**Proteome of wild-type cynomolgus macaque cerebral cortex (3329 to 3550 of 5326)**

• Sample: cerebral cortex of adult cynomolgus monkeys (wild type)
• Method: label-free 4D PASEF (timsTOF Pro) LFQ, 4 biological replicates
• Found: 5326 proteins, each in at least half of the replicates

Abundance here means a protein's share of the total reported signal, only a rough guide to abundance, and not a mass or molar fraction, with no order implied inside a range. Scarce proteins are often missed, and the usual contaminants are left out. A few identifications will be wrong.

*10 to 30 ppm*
• A0A2K5VBV9 (Leucine-rich repeat flightless-interacting protein 1)
• A0A2K5VI11 (PrdX deacylase domain-containing protein 1)
• A0A2K5X6N0 (Testis cDNA, clone: QtsA-14743, similar to human heat shock factor binding protein 1 (HSBP1))
• A0A7N9CCR9 (Proline dehydrogenase)
• A0A7N9CQ24 (Transmembrane protein 121B)
• AAMDC (Adipogenesis associated Mth938 domain containing) [G7PNB2]
• AARS (Alanine--tRNA ligase) [G7P411]
• ANKRD24 (Ankyrin repeat domain 24) [A0A2K5WN34]
• ANKRD29 (Ankyrin repeat domain 29) [A0A7N9I9J0]
• ANO10 (Anoctamin) [A0A2K5VZC1]
• ANP32B (Acidic leucine-rich nuclear phosphoprotein 32 family member) [A0A7N9D258]
• APRT (Adenine phosphoribosyltransferase) [A0A2K5WA79]
• ARL6 (ADP-ribosylation factor-like protein 6) [A0A2K5VB91]
• BANF1 (BAF nuclear assembly factor 1) [A0A2K5TPY1]
• CAPG (Capping actin protein, gelsolin like) [A0A2K5W9E6]
• CCDC124 (Coiled-coil domain containing 124) [A0A2K5TNQ5]
• CCDC25 (Coiled-coil domain-containing protein 25) [G7PCY9]
• CCDC93 (Coiled-coil domain-containing protein 93) [A0A2K5WNH9]
• CDS1 (Phosphatidate cytidylyltransferase) [A0A7N9CH48]
• CHMP2A (Charged multivesicular body protein 2A) [G7PZC8]
• CHMP3 (Charged multivesicular body protein 3) [Q4R574]
• CHN2 (Chimaerin) [A0A2K5V6V6]
• CIAO1 (Probable cytosolic iron-sulfur protein assembly protein CIAO1) [A0A2K5UXP0]
• CLEC2L (C-type lectin domain family 2 member L) [A0A7N9CN15]
• CPOX (coproporphyrinogen oxidase) [A0A2K5WTC0]
• CRADD (CASP2 and RIPK1 domain containing adaptor with death domain) [A0A2K5VIZ6]
• CRYAA (Crystallin alpha A) [A0A2K5TQJ0]
• CSNK1A1 (Casein kinase 1 alpha 1) [G7P8N3]
• CTSA (Carboxypeptidase) [A0A2K5TQF8]
• DNAJA4 (DnaJ heat shock protein family (Hsp40) member A4) [A0A2K5UTB4]
• DRG2 (Developmentally regulated GTP binding protein 2) [A0A7N9IC07]
• EGM_00327 (C1q domain-containing protein) [G7NVU0]
• EGM_00640 (Thioredoxin domain-containing protein 12) [G7NVN6]
• EGM_00649 (Cytochrome c oxidase assembly factor 7) [G7NVP4]
• EGM_01648 (Ras GTPase-activating protein nGAP) [A0A2K5V449]
• EGM_01842 (Centriole, cilia and spindle-associated protein) [A0A2K5TMA4]
• EGM_02089 (TGF-beta-inhibited membrane-associated protein) [G7PGD7]
• EGM_02317 (Thioredoxin domain-containing protein 13) [A0A7N9CY95]
• EGM_02769 (Tubulin--tyrosine ligase-like protein 12) [G7PFW0]
• EGM_03892 (Transmembrane protein 132B) [G7PJF9]
• EGM_04290 (Fibronectin) [G7PLD4]
• EGM_04533 (Thymidylate kinase-like domain-containing protein) [G7PLJ4]
• EGM_04669 (Sorting nexin-17) [A0A8J8YBZ6]
• EGM_04743 (Son of sevenless homolog 1) [G7PM26]
• EGM_05055 (Large ribosomal subunit protein eL31) [G7PMU0]
• EGM_05263 (Platelet-endothelial tetraspan antigen 3) [A0A7N9CJ92]
• EGM_05376 (RNA-binding motif protein 4B) [A0A2K5U4Q4]
• EGM_05407 (U4/U6.U5 tri-snRNP-associated 110 kDa protein) [A0A2K5U0B8]
• EGM_05524 (sn-1-specific diacylglycerol lipase) [G7PPX6]
• EGM_07837 (Voltage-dependent L-type calcium channel subunit beta-1) [A0A2K5TYA2]
• EGM_07987 (Upstream-binding factor 1) [G7PUZ4]
• EGM_08592 (Gamma-glutamylaminecyclotransferase) [G7PVN1]
• EGM_09050 (Mitochondrial import inner membrane translocase subunit) [G7PYC9]
• EGM_09435 (Long-chain fatty acid transport protein 1) [G7PZT0]
• EGM_11528 (Retinoic acid-induced gene 2 protein) [A0A2K5VJC6]
• EGM_11635 (BolA-like protein 2) [G7Q0W6]
• EGM_12186 (Down syndrome critical region protein A) [A0A2K5VWC9]
• EGM_12281 (Ig-like domain-containing protein) [A0A2K5U3B6]
• EGM_13233 (Ran-binding protein 9) [A0A2K5V4G0]
• EGM_13917 (A kinase-anchoring proteins AKAP-5 and AKAP-12 calmodulin (CaM)-binding domain-containing protein) [G7P4Y6]
• EGM_14959 (T2-cadherin) [A0A8J8XCU9]
• EGM_15897 (Synaptosomal-associated protein) [A0A8J8YR93]
• EGM_17087 (peptide-methionine (S)-S-oxide reductase) [A0A7N9DF42]
• EGM_17231 (Erlin) [A0A8J8YHC3]
• EGM_17265 (Golgi complex-associated protein of 16 kDa) [A0A8J8XK29]
• EGM_17546 (Regulating synaptic membrane exocytosis 2) [A0A2K5UU90]
• EGM_18191 (Interferon induced protein with tetratricopeptide repeats 3) [A0A2K5VU84]
• EGM_18719 (Ubiquitin carboxyl-terminal hydrolase) [G7Q2L2]
• EGM_18979 (Protein diaphanous homolog 2) [G7Q373]
• EGM_19040 (Rab-9-like protein) [A0A8J8YIR9]
• EGM_20448 (LMBR1 domain-containing protein 2) [G8F4J9]
• EGM_20970 (glutathione transferase) [G8F5L3]
• EGM_21006 (N(6)-L-threonylcarbamoyladenine synthase) [A0A2K5VUS6]
• EPHB3 (receptor protein-tyrosine kinase) [A0A2K5W4F3]
• FLJ20533 (Uncharacterized protein FLJ20533) [Q8SPH8]
• G7NU80 (Kazrin)
• G7NWW5 (Macaca fascicularis brain cDNA clone: QtrA-15302, similar to human U5 snRNP-specific 40 kDa protein (hPrp8-binding)(HPRP8BP), mRNA, RefSeq: NM_004814.1)
• G7PA69 (Small ribosomal subunit protein uS14)
• G7PIX6 (Testis cDNA, clone: QtsA-18030, similar to human solute carrier family 16 (monocarboxylic acidtransporters), member 7 (SLC16A7))
• GABRB2 (Gamma-aminobutyric acid type A receptor subunit beta2) [A0A2K5X1S8]
• GDPD2 (Glycerophosphodiester phosphodiesterase domain containing 2) [A0A2K5WIT9]
• GHDC (GH3 domain containing) [A0A2K5U769]
• GJB1 (Gap junction beta-1 protein) [Q60HF7]
• GLYR1 (Cytokine-like nuclear factor N-PAC) [A0A2K5V2L4]
• GOLPH3 (Golgi phosphoprotein 3) [A0A2K5VT22]
• HACD2 (Very-long-chain (3R)-3-hydroxyacyl-CoA dehydratase) [A0A7N9CZK3]
• I7G6I7 (Macaca fascicularis brain cDNA clone: QflA-20288, similar to human protein phosphatase 1, regulatory (inhibitor) subunit1A (PPP1R1A), mRNA, RefSeq: NM_006741.2)
• IGF2R (Insulin like growth factor 2 receptor) [A0A2K5WFP0]
• ITGA6 (Integrin subunit alpha 6) [A0A2K5WLQ4]
• ITM2B (Integral membrane protein 2B) [Q60HC1]
• JCAD (Junctional cadherin 5 associated) [A0A2K5TTV7]
• KCTD4 (Macaca fascicularis brain cDNA clone: QflA-18452, similar to human potassium channel tetramerisation domain containing 4(KCTD4), mRNA, RefSeq: NM_198404.1) [I7GMV3]
• KLHL11 (Kelch like family member 11) [A0A2K5W6Q2]
• LAMB1 (Laminin subunit beta 1) [A0A2K5TY77]
• LARS2 (leucine--tRNA ligase) [A0A2K5W8P6]
• LDHD (Lactate dehydrogenase D) [A0A2K5UML6]
• LRRFIP2 (LRR binding FLII interacting protein 2) [A0A2K5V285]
• MCTP1 (Multiple C2 and transmembrane domain containing 1) [A0A2K5X595]
• MOCS3 (Adenylyltransferase and sulfurtransferase MOCS3) [G7PG05]
• MOXD1 (Monooxygenase DBH like 1) [A0A2K5W5J9]
• MRPS10 (Small ribosomal subunit protein uS10m) [A0A7N9CDM0]
• MTCL1 (Microtubule crosslinking factor 1) [A0A2K5VKN4]
• MVB12B (Multivesicular body subunit 12B) [A0A2K5WF98]
• NACAD (NAC alpha domain containing) [A0A2K5WFS9]
• NCBP1 (Nuclear cap binding protein subunit 1) [A0A2K5UTG7]
• NDUFAF1 (Complex I intermediate-associated protein 30, mitochondrial) [A0A2K5WVW9]
• NPC2 (NPC intracellular cholesterol transporter 2) [P61918]
• NUDT12 (NAD-capped RNA hydrolase NUDT12) [Q4R7L8]
• OTUD7B (ubiquitinyl hydrolase 1) [G7NTS2]
• PNMA1 (PNMA family member 1) [G7PAT4]
• PPCS (Phosphopantothenoylcysteine synthetase) [A0A2K5TRD4]
• PPFIBP2 (PPFIA binding protein 2) [A0A2K5WYZ6]
• PPIL3 (Peptidyl-prolyl cis-trans isomerase) [A0A2K5WNT8]
• PTPRJ (protein-tyrosine-phosphatase) [A0A2K5WD89]
• PYCR2 (Pyrroline-5-carboxylate reductase 2) [Q4R6W7]
• RB1CC1 (RB1 inducible coiled-coil 1) [A0A2K5TW81]
• RNF214 (Ring finger protein 214) [G7PP19]
• RNMT (mRNA cap guanine-N(7) methyltransferase) [Q4R7K1]
• SARM1 (NAD(+) hydrolase SARM1) [A0A2K5UA73]
• SBSPON (Somatomedin B and thrombospondin type 1 domain containing) [A0A7N9IC21]
• SEC23B (Protein transport protein SEC23) [A0A2K5VWB1]
• SMU1 (WD40 repeat-containing protein SMU1) [A0A2K5W168]
• SNRPC (U1 small nuclear ribonucleoprotein C) [Q4R4B4]
• TBCEL (Tubulin folding cofactor E like) [G7PPC2]
• THEM6 (Thioesterase superfamily member 6) [A0A7N9IE83]
• TM9SF3 (Transmembrane 9 superfamily member) [A0A2K5W778]
• UAP1 (UDP-N-acetylglucosamine pyrophosphorylase 1) [A0A7N9D629]
• VCAM1 (Vascular cell adhesion molecule 1) [A0A2K5UM62]
• ZNF638 (Zinc finger protein 638) [A0A2K5WGC0]
• ZPR1 (ZPR1 zinc finger) [A0A7N9CC99]

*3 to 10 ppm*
• A0A2K5UBG0 (Large ribosomal subunit protein eL34)
• A0A2K5UXL4 (Ribonuclease K)
• A0A2K5VGS0 (FUN14 domain containing 1)
• A0A2K5VNM6 (Pyruvate kinase)
• A0A7N9IDG4 (ATP synthase subunit e, mitochondrial)
• ABHD11 (Abhydrolase domain containing 11) [A0A7N9DCY4]
• AIFM3 (Apoptosis inducing factor mitochondria associated 3) [A0A2K5UFR1]
• ATE1 (Arginyl-tRNA--protein transferase 1) [Q2PFX0]
• BRINP1 (BMP/retinoic acid inducible neural specific 1) [G7PRK2]
• C20orf27 (Adipose-secreted signaling protein) [G7PGV4]
• CACNA1A (Voltage-dependent P/Q-type calcium channel subunit alpha) [A0A2K5X3R1]
• CD99L2 (CD99 molecule like 2) [A0A2K5VGR7]
• CHM (Rab proteins geranylgeranyltransferase component A) [A0A7N9D098]
• DIAPH1 (Diaphanous related formin 1) [A0A7N9CRK8]
• EGM_00485 (Small ribosomal subunit protein uS15m) [G7NTI7]
• EGM_02533 (Seizure 6-like protein) [A0A2K5UCX0]
• EGM_03039 (Epidermal growth factor receptor kinase substrate 8) [G7PJY7]
• EGM_03239 (Letm1 RBD domain-containing protein) [G7PIB1]
• EGM_03316 (Heterochromatin protein 1-like protein alpha) [A0A2K5WBV7]
• EGM_03383 (MIR-interacting saposin-like protein) [A0A2K5WDB9]
• EGM_03804 (Hemimethylated DNA-binding domain-containing protein) [A0A7N9CD06]
• EGM_05196 (Transmembrane protein 177) [G7PN57]
• EGM_05920 (Mitochondrial import inner membrane translocase subunit) [A0A2K5TQE8]
• EGM_06668 (Ribosome-recycling factor, mitochondrial) [G7PRI2]
• EGM_07281 (Arrestin C-terminal-like domain-containing protein) [A0A2K5U7L7]
• EGM_08788 (Terpene cyclase/mutase family member) [A0A2K5TLI2]
• EGM_09174 (Neuropathy target esterase) [G7PYW1]
• EGM_09580 (FXYD domain-containing ion transport regulator) [G7PX83]
• EGM_09957 (Glycogen [starch] synthase) [G7PY56]
• EGM_09976 (Aldehyde dehydrogenase domain-containing protein) [G7PY75]
• EGM_10867 (Ubiquitin carboxyl-terminal hydrolase) [G7NZ26]
• EGM_13773 (CD109 antigen) [A0A2K5VNN2]
• EGM_13888 (Dynein light chain Tctex-type 1) [A0A2K5V8A7]
• EGM_14325 (BTB/POZ domain-containing protein KCTD8) [G7P5H9]
• EGM_15509 (Transcription elongation regulator 1) [G7P8K9]
• EGM_15696 (Netrin receptor UNC5) [A0A2K5VGU7]
• EGM_15801 (Myotubularin-related protein 10) [A0A2K5WN82]
• EGM_17336 (Proenkephalin-A) [A0A2K5UXG1]
• EGM_17351 (Aspartyl/asparaginyl beta-hydroxylase) [A0A2K5UVW8]
• EGM_17354 (Sodium/potassium-transporting ATPase subunit beta-1-interacting protein) [A0A2K5TXF3]
• EGM_17414 (Junctophilin-1) [A0A2K5X7Z5]
• EGM_20499 (RING-type E3 ubiquitin transferase) [G8F4N4]
• EGM_20738 (Phosphatidylinositol-4-phosphate 5-kinase-like protein 1) [G8F555]
• EGM_20837 (Ovarian carcinoma immunoreactive antigen-like protein) [A0A2K5X6D0]
• EIF2B4 (Eukaryotic translation initiation factor 2B subunit delta) [A0A2K5VM05]
• FMR1 (Fragile X messenger ribonucleoprotein 1) [A0A2K5U936]
• GATAD2B (GATA zinc finger domain containing 2B) [A0A2K5VZY3]
• GATC (Glutamyl-tRNA(Gln) amidotransferase subunit C, mitochondrial) [G7PJ44]
• GET4 (Guided entry of tail-anchored proteins factor 4) [A0A7N9D6Y8]
• GOLGB1 (Golgin B1) [A0A2K5UU24]
• GRK3 (G protein-coupled receptor kinase) [A0A2K5VYG3]
• GSKIP (GSK3-beta interaction protein) [Q4R812]
• HCCS (Holocytochrome c-type synthase) [G7Q275]
• HECTD1 (E3 ubiquitin-protein ligase) [A0A2K5WKG5]
• HSD17B6 (Hydroxysteroid 17-beta dehydrogenase 6) [A0A7N9IEN8]
• IDE (Insulin degrading enzyme) [A0A2K5TUC3]
• KDM1A (Lysine-specific histone demethylase) [A0A7N9ICF0]
• LMCD1 (LIM and cysteine rich domains 1) [A0A7N9CWR7]
• LSM5 (U6 snRNA-associated Sm-like protein LSm5) [A0A7N9D8I4]
• MAIP1 (Matrix AAA peptidase interacting protein 1) [A0A2K5VRB2]
• METTL26 (Methyltransferase like 26) [A0A2K5UWH8]
• MRPL19 (Large ribosomal subunit protein bL19m) [G8F3A1]
• MRPS34 (Mitochondrial ribosomal protein S34) [A0A2K5WRW4]
• NUBPL (NUBP iron-sulfur cluster assembly factor, mitochondrial) [G7PA18]
• NUCB1 (Nucleobindin 1) [A0A2K5W852]
• OCRL (phosphoinositide 5-phosphatase) [A0A2K5V9D3]
• OSBPL10 (Oxysterol-binding protein) [A0A2K5WRP9]
• OSBPL3 (Oxysterol-binding protein) [A0A2K5X329]
• PARVA (Parvin alpha) [A0A2K5TN80]
• PGM3 (Phosphoacetylglucosamine mutase) [A0A2K5VAB4]
• PIP4P1 (Type 1 phosphatidylinositol 4,5-bisphosphate 4-phosphatase) [Q4R6W2]
• PMM1 (Phosphomannomutase) [Q4R4J4]
• PORCN (Porcupine O-acyltransferase) [A0A2K5VCF0]
• PPP6R1 (Protein phosphatase 6 regulatory subunit 1) [A0A2K5TWX7]
• Q9GLY8 (SEC7 domain-containing protein)
• RCC2 (Regulator of chromosome condensation 2) [A0A2K5U332]
• RETSAT (All-trans-retinol 13,14-reductase) [Q64FG0]
• RGS12 (Regulator of G protein signaling 12) [A0A2K5X4E7]
• RRM1 (Ribonucleoside-diphosphate reductase) [G7PQZ6]
• RTKN (Rhotekin) [A0A7N9IH27]
• SEC16A (Protein transport protein sec16) [A0A7N9DCW5]
• SLC7A11 (Solute carrier family 7 member 11) [A0A7N9C7T3]
• SPAST (Spastin) [A0A2K5WXC4]
• STAU1 (Staufen double-stranded RNA binding protein 1) [A0A2K5TMX6]
• SULT1A1 (Sulfotransferase 1A1) [P52846]
• TRAPPC6B (Trafficking protein particle complex subunit 6B) [G7PA50]
• UBXN4 (UBX domain protein 4) [A0A7N9CVR9]
• VPS36 (Vacuolar protein-sorting-associated protein 36) [A0A2K5VZ22]
• VPS41 (Vacuolar protein sorting-associated protein 41 homolog) [A0A2K5WXU5]
• YES1 (Tyrosine-protein kinase) [A0A2K5W8N8]
• ZFYVE1 (Zinc finger FYVE-type containing 1) [G7PAS9]
• ZNRF2 (Zinc and ring finger 2) [A0A2K5UDW8]